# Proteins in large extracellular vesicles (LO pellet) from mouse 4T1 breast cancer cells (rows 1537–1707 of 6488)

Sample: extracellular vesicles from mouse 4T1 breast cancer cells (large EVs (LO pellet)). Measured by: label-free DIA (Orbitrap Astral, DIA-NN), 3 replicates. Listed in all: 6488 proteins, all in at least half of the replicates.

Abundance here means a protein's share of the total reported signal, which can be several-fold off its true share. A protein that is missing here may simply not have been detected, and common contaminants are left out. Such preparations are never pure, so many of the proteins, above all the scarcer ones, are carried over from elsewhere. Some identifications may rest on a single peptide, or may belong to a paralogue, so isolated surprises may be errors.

| Rank | Gene | Description | Share (ppm) | Known location |
| --- | --- | --- | --- | --- |
| 1537 | Uchl5 | Ubiquitin carboxyl-terminal hydrolase isozyme L5 | 85 | cytoplasm and nucleus |
| 1538 | Carnmt1 | Carnosine N-methyltransferase | 85 | cytoplasm and cytosol |
| 1539 | Psmb4 | Proteasome subunit beta type-4 | 84 | cytoplasm and nucleus |
| 1540 | Ppp1r7 | Protein phosphatase 1 regulatory subunit 7 | 84 | nucleus |
| 1541 | Slc29a2 | Equilibrative nucleoside transporter 2 | 84 | apical cell membrane and basolateral cell membrane |
| 1542 | Pbdc1 | Protein PBDC1 | 84 |  |
| 1543 | Brk1 | Protein BRICK1 | 84 | cytoplasm and cytoskeleton |
| 1544 | Washc5 | WASH complex subunit 5 | 84 | cytoplasm and cytosol |
| 1545 | Rps26 | Small ribosomal subunit protein eS26 | 84 | cytoplasm and cytosol |
| 1546 | Add3 | Gamma-adducin | 84 | cytoplasm and cytoskeleton |
| 1547 | Ssb | Lupus La protein homolog | 84 | nucleus |
| 1548 | Metap2 | Methionine aminopeptidase 2 | 84 | cytoplasm |
| 1549 | Myo9b | Unconventional myosin-IXb | 84 | cytoplasm and cell cortex |
| 1550 | Cope | Coatomer subunit epsilon | 83 | cytoplasm and Golgi |
| 1551 | G3bp1 | Ras GTPase-activating protein-binding protein 1 | 83 | cytoplasm and cytosol |
| 1552 | Sec16a | Protein transport protein Sec16A | 83 | endoplasmic reticulum and Golgi |
| 1553 | Chmp6 | Charged multivesicular body protein 6 | 83 | endomembrane system and endosome membrane |
| 1554 | Ube3a | Ubiquitin-protein ligase E3A | 83 | cytoplasm and nucleus |
| 1555 | Ubqln1 | Ubiquilin-1 | 83 | nucleus and cytoplasm |
| 1556 | Ddx19a | ATP-dependent RNA helicase DDX19A | 83 | cytoplasm and nucleus |
| 1557 | Atp6v1h | V-type proton ATPase subunit H | 83 | cytoplasmic vesicle and clathrin-coated vesicle membrane |
| 1558 | Msmo1 | Methylsterol monooxygenase 1 | 83 | endoplasmic reticulum |
| 1559 | Lsm6 | U6 snRNA-associated Sm-like protein LSm6 | 83 | cytoplasm and nucleus |
| 1560 | Snx3 | Sorting nexin-3 | 83 | early endosome and cytoplasmic vesicle |
| 1561 | Chmp5 | Charged multivesicular body protein 5 | 83 | cytoplasm and cytosol |
| 1562 | Vcam1 | Vascular cell adhesion protein 1 | 83 | cell membrane and secreted |
| 1563 | Nrdc | Nardilysin | 83 | mitochondrion and cell projection |
| 1564 | Hadhb | Trifunctional enzyme subunit beta, mitochondrial | 83 | mitochondrion and endoplasmic reticulum |
| 1565 | Prkacb | cAMP-dependent protein kinase catalytic subunit beta | 83 | cytoplasm and cell membrane |
| 1566 | Camk1 | Calcium/calmodulin-dependent protein kinase type 1 | 83 | cytoplasm and nucleus |
| 1567 | Tbk1 | Serine/threonine-protein kinase TBK1 | 83 | cytoplasm |
| 1568 | Carmil1 | F-actin-uncapping protein LRRC16A | 83 | cytoplasm and cytoskeleton |
| 1569 | Dcun1d1 | DCN1-like protein 1 | 83 | nucleus and cytoplasm |
| 1570 | Ebp | 3-beta-hydroxysteroid-Delta(8),Delta(7)-isomerase | 83 | endoplasmic reticulum and nucleus |
| 1571 | Nudcd1 | NudC domain-containing protein 1 | 83 | cytoplasm and nucleus |
| 1572 | Ampd3 | AMP deaminase 3 | 83 |  |
| 1573 | Pecr | Peroxisomal trans-2-enoyl-CoA reductase | 82 | peroxisome |
| 1574 | Ptprj | Receptor-type tyrosine-protein phosphatase eta | 82 | cell membrane and cell projection |
| 1575 | Cav2 | Caveolin-2 | 82 | nucleus and cytoplasm |
| 1576 | Casp6 | Caspase-6 | 82 | cytoplasm and nucleus |
| 1577 | Atp6v1f | V-type proton ATPase subunit F | 82 | cytoplasmic vesicle and secretory vesicle |
| 1578 | Cnot7 | CCR4-NOT transcription complex subunit 7 | 82 | nucleus and cytoplasm |
| 1579 | Acad9 | Complex I assembly factor ACAD9, mitochondrial | 82 | mitochondrion |
| 1580 | Tram1 | Translocating chain-associated membrane protein 1 | 82 | endoplasmic reticulum |
| 1581 | Exoc3 | Exocyst complex component 3 | 82 | cytoplasm and perinuclear region |
| 1582 | Lnpk | Endoplasmic reticulum junction formation protein lunapark | 82 | endoplasmic reticulum |
| 1583 | Ano10 | Anoctamin-10 | 82 | cell membrane |
| 1584 | Strn3 | Striatin-3 | 82 | cytoplasm and membrane |
| 1585 | Cul1 | Cullin-1 | 82 |  |
| 1586 | Kcnk1 | Potassium channel subfamily K member 1 | 82 | cell membrane and recycling endosome |
| 1587 | Denr | Density-regulated protein | 82 | cytoplasm |
| 1588 | Prkca | Protein kinase C alpha type | 82 | cytoplasm and cell membrane |
| 1589 | Ggps1 | Geranylgeranyl pyrophosphate synthase | 82 | cytoplasm and perinuclear region |
| 1590 | Atp11b | Phospholipid-transporting ATPase IF | 81 | recycling endosome membrane and early endosome |
| 1591 | Ppp2r5e | Serine/threonine-protein phosphatase 2A 56 kDa regulatory subunit epsilon isoform | 81 | cytoplasm |
| 1592 | Ipo9 | Importin-9 | 81 | cytoplasm and nucleus |
| 1593 | Col4a1 | Collagen alpha-1(IV) chain | 81 | secreted and extracellular space |
| 1594 | Pals2 | Protein PALS2 | 81 | membrane |
| 1595 | Swap70 | Switch-associated protein 70 | 81 | cytoplasm and cell membrane |
| 1596 | Cyth2 | Cytohesin-2 | 81 | cell membrane and cytoplasm |
| 1597 | Lama5 | Laminin subunit alpha-5 | 81 | secreted and extracellular space |
| 1598 | Elp1 | Elongator complex protein 1 | 81 | cytoplasm and nucleus |
| 1599 | Eif3j1 | Eukaryotic translation initiation factor 3 subunit J-A | 81 | cytoplasm |
| 1600 | Slc4a7 | Sodium bicarbonate cotransporter 3 | 81 | basolateral cell membrane and apical cell membrane |
| 1601 | Mettl26 | Methyltransferase-like 26 | 80 |  |
| 1602 | Mgst3 | Glutathione S-transferase 3, mitochondrial | 80 | mitochondrion |
| 1603 | Mpp1 | 55 kDa erythrocyte membrane protein | 80 | cell membrane and cell projection |
| 1604 | Appl1 | DCC-interacting protein 13-alpha | 80 | early endosome membrane and nucleus |
| 1605 | Dhrs7 | Dehydrogenase/reductase SDR family member 7 | 80 | endoplasmic reticulum |
| 1606 | Lima1 | LIM domain and actin-binding protein 1 | 80 | cytoplasm and cell junction |
| 1607 | Nherf2 | Na(+)/H(+) exchange regulatory cofactor NHE-RF2 | 80 | endomembrane system and nucleus |
| 1608 | Ivd | Isovaleryl-CoA dehydrogenase, mitochondrial | 80 | mitochondrion |
| 1609 | Mcm3 | DNA replication licensing factor MCM3 | 80 | nucleus and chromosome |
| 1610 | Prpf38b | Pre-mRNA-splicing factor 38B | 80 | nucleus |
| 1611 | Abcb7 | Iron-sulfur clusters transporter ABCB7, mitochondrial | 80 | mitochondrion |
| 1612 | Mad2l1 | Mitotic spindle assembly checkpoint protein MAD2A | 80 | nucleus and chromosome |
| 1613 | Xpot | Exportin-T | 79 | nucleus and cytoplasm |
| 1614 | Tor1aip1 | Torsin-1A-interacting protein 1 | 79 | nucleus |
| 1615 | Psmb8 | Proteasome subunit beta type-8 | 79 | cytoplasm and nucleus |
| 1616 | Gk | Glycerol kinase | 79 | mitochondrion and nucleus |
| 1617 | Abhd17b | Alpha/beta hydrolase domain-containing protein 17B | 79 | cell membrane and recycling endosome membrane |
| 1618 | Dhrs1 | Dehydrogenase/reductase SDR family member 1 | 79 | endoplasmic reticulum |
| 1619 | Ndufb11 | NADH dehydrogenase [ubiquinone] 1 beta subcomplex subunit 11, mitochondrial | 79 | mitochondrion |
| 1620 | Ifrd2 | Interferon-related developmental regulator 2 | 79 |  |
| 1621 | Tapbp | Tapasin | 79 | endoplasmic reticulum |
| 1622 | Cavin1 | Caveolae-associated protein 1 | 79 | membrane and caveola |
| 1623 | Cnbp | CCHC-type zinc finger nucleic acid binding protein | 79 | nucleus and cytoplasm |
| 1624 | Specc1 | Cytospin-B | 79 | nucleus and membrane |
| 1625 | Edc4 | Enhancer of mRNA-decapping protein 4 | 78 | cytoplasm and p-body |
| 1626 | Pon2 | Serum paraoxonase/arylesterase 2 | 78 | membrane |
| 1627 | Cox6b1 | Cytochrome c oxidase subunit 6B1 | 78 | mitochondrion |
| 1628 | Scyl2 | SCY1-like protein 2 | 78 | cytoplasmic vesicle and clathrin-coated vesicle |
| 1629 | Cbr1 | Carbonyl reductase [NADPH] 1 | 78 | cytoplasm |
| 1630 | Lman2l | VIP36-like protein | 78 | endoplasmic reticulum and Golgi |
| 1631 | Lrpprc | Leucine-rich PPR motif-containing protein, mitochondrial | 78 | mitochondrion and nucleus |
| 1632 | Snrpe | Small nuclear ribonucleoprotein E | 78 | cytoplasm and cytosol |
| 1633 | Arhgef1 | Rho guanine nucleotide exchange factor 1 | 78 | cytoplasm and membrane |
| 1634 | Tap1 | Antigen peptide transporter 1 | 78 | endoplasmic reticulum |
| 1635 | Mcm6 | DNA replication licensing factor MCM6 | 78 | nucleus and chromosome |
| 1636 | Dennd2d | DENN domain-containing protein 2D | 78 | cytoplasm |
| 1637 | Gpr107 | Protein GPR107 | 78 | cell membrane and Golgi |
| 1638 | Psmg2 | Proteasome assembly chaperone 2 | 77 | nucleus |
| 1639 | Rrbp1 | Ribosome-binding protein 1 | 77 | endoplasmic reticulum |
| 1640 | M6pr | Cation-dependent mannose-6-phosphate receptor | 77 | lysosome |
| 1641 | Ampd2 | AMP deaminase 2 | 77 |  |
| 1642 | Mcm7 | DNA replication licensing factor MCM7 | 77 | nucleus and chromosome |
| 1643 | Uba3 | NEDD8-activating enzyme E1 catalytic subunit | 77 |  |
| 1644 | Qdpr | Dihydropteridine reductase | 77 |  |
| 1645 | Aldh3a2 | Aldehyde dehydrogenase family 3 member A2 | 77 | membrane and microsome membrane |
| 1646 | Timm13 | Mitochondrial import inner membrane translocase subunit Tim13 | 77 | mitochondrion |
| 1647 | Stx12 | Syntaxin-12 | 77 | endosome membrane and Golgi |
| 1648 | Itgb3 | Integrin beta-3 | 77 | cell membrane and cell projection |
| 1649 | Sod2 | Superoxide dismutase [Mn], mitochondrial | 77 | mitochondrion |
| 1650 | Mgst1 | Microsomal glutathione S-transferase 1 | 77 | endoplasmic reticulum and mitochondrion |
| 1651 | Crkl | Crk-like protein | 77 |  |
| 1652 | Rabggtb | Geranylgeranyl transferase type-2 subunit beta | 77 |  |
| 1653 | Pgm2 | Phosphopentomutase | 77 | cytoplasm and cytosol |
| 1654 | Ergic3 | Endoplasmic reticulum-Golgi intermediate compartment protein 3 | 77 | endoplasmic reticulum and Golgi |
| 1655 | Myef2 | Myelin expression factor 2 | 77 | nucleus |
| 1656 | Mospd2 | Motile sperm domain-containing protein 2 | 77 | endoplasmic reticulum |
| 1657 | Vps36 | Vacuolar protein-sorting-associated protein 36 | 77 | cytoplasm and endosome |
| 1658 | Aplp2 | Amyloid beta precursor like protein 2 | 77 | cell membrane and nucleus |
| 1659 | Naa25 | N-alpha-acetyltransferase 25, NatB auxiliary subunit | 77 | cytoplasm |
| 1660 | Lsm2 | U6 snRNA-associated Sm-like protein LSm2 | 77 | nucleus |
| 1661 | Mink1 | Misshapen-like kinase 1 | 77 | cytoplasm and postsynaptic density |
| 1662 | Stk3 | Serine/threonine-protein kinase 3 | 77 | cytoplasm and nucleus |
| 1663 | Brox | BRO1 domain-containing protein BROX | 77 | nucleus |
| 1664 | Galc | Galactocerebrosidase | 77 | lysosome |
| 1665 | Mpzl2 | Myelin protein zero-like protein 2 | 76 | membrane |
| 1666 | Btf3l4 | Transcription factor BTF3 homolog 4 | 76 |  |
| 1667 | Ndufb9 | NADH dehydrogenase [ubiquinone] 1 beta subcomplex subunit 9 | 76 | mitochondrion |
| 1668 | Tmem205 | Transmembrane protein 205 | 76 | membrane |
| 1669 | Rplp1 | Large ribosomal subunit protein P1 | 76 |  |
| 1670 | Prpf40a | Pre-mRNA-processing factor 40 homolog A | 76 | nucleus |
| 1671 | Nfkb1 | Nuclear factor NF-kappa-B p105 subunit | 76 | cytoplasm and nucleus |
| 1672 | Tfam | Transcription factor A, mitochondrial | 76 | mitochondrion and nucleus |
| 1673 | Gcat | 2-amino-3-ketobutyrate coenzyme A ligase, mitochondrial | 76 | mitochondrion and nucleus |
| 1674 | Erlin1 | Erlin-1 | 76 | endoplasmic reticulum |
| 1675 | Efr3a | Protein EFR3 homolog A | 76 | cell membrane and cytoplasm |
| 1676 | Pttg1ip | Pituitary tumor-transforming gene 1 protein-interacting protein | 76 | cell membrane and cytoplasm |
| 1677 | Postn | Periostin | 76 | Golgi and secreted |
| 1678 | Ndufb6 | NADH dehydrogenase [ubiquinone] 1 beta subcomplex subunit 6 | 76 | mitochondrion |
| 1679 | Rcn1 | Reticulocalbin-1 | 76 | endoplasmic reticulum |
| 1680 | S100a16 | Protein S100-A16 | 76 | nucleus and nucleolus |
| 1681 | Ndufv1 | NADH dehydrogenase [ubiquinone] flavoprotein 1, mitochondrial | 76 | mitochondrion |
| 1682 | Eps15l1 | Epidermal growth factor receptor substrate 15-like 1 | 75 | cell membrane and nucleus |
| 1683 | Ctbp1 | C-terminal-binding protein 1 | 75 | cytoplasm and nucleus |
| 1684 | Anapc1 | Anaphase-promoting complex subunit 1 | 75 |  |
| 1685 | Usp7 | Ubiquitin carboxyl-terminal hydrolase 7 | 75 | nucleus and cytoplasm |
| 1686 | Meak7 | MTOR-associated protein MEAK7 | 75 | membrane and cytoplasm |
| 1687 | Rbm39 | RNA-binding protein 39 | 75 | nucleus |
| 1688 | Tomm70 | Mitochondrial import receptor subunit TOM70 | 75 | mitochondrion |
| 1689 | Dsg2 | Desmoglein-2 | 75 | cell membrane and cell junction |
| 1690 | Zpr1 | Zinc finger protein ZPR1 | 75 | nucleus and cytoplasm |
| 1691 | Ssrp1 | FACT complex subunit SSRP1 | 75 | nucleus and chromosome |
| 1692 | Padi4 | Protein-arginine deiminase type-4 | 75 | cytoplasm and nucleus |
| 1693 | Hmgb1 | High mobility group protein B1 | 75 | nucleus and cytoplasm |
| 1694 | Mtrex | Exosome RNA helicase MTR4 | 75 | nucleus and nucleoplasm |
| 1695 | Fam234b | Protein FAM234B | 75 | membrane and Golgi |
| 1696 | Ptpn9 | Tyrosine-protein phosphatase non-receptor type 9 | 75 | cytoplasm |
| 1697 | Arf5 | ADP-ribosylation factor 5 | 75 | Golgi and cytoplasm |
| 1698 | Trip10 | Cdc42-interacting protein 4 | 75 | cytoplasm and cytoskeleton |
| 1699 | Fut8 | Alpha-(1,6)-fucosyltransferase | 74 | Golgi |
| 1700 | Mta2 | Metastasis-associated protein MTA2 | 74 | nucleus |
| 1701 | Dnajc5 | DnaJ homolog subfamily C member 5 | 74 | cytoplasm and cytosol |
| 1702 | Galnt1 | Polypeptide N-acetylgalactosaminyltransferase 1 | 74 | Golgi and secreted |
| 1703 | Setd3 | Actin-histidine N-methyltransferase | 74 | cytoplasm and nucleus |
| 1704 | Srsf1 | Serine/arginine-rich splicing factor 1 | 74 | cytoplasm and nucleus |
| 1705 | Tkfc | Triokinase/FMN cyclase | 74 |  |
| 1706 | Rad21 | Double-strand-break repair protein rad21 homolog | 74 | nucleus and chromosome |
| 1707 | Cert1 | Ceramide transfer protein | 74 | cytoplasm and Golgi |